MVB12A Multivesicular body subunit 12A in Chlorocebus sabaeus

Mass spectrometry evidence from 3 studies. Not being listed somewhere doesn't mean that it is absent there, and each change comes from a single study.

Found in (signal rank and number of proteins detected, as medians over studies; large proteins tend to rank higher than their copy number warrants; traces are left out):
- COS-7 cells  #1500 of 7900 (1 study)
- Vero E6 cells (Chlorocebus sabaeus with Severe acute respiratory syndrome coronavirus 2)  #2300 of 4300 (2 studies, 1500 to 3100)
- Vero E6 cells  #3000 of 6100 (1 study)